## APZ42_033654 – Unconventional myosin-6 in Daphnia magna

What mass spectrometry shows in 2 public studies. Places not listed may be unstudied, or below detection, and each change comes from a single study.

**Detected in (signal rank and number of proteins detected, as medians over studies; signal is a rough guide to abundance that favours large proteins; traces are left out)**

- gut: #640 of 5000 (1 study)
- whole organism: #460 of 2300 (1 study)
- whole body: #1300 of 4400 (1 study)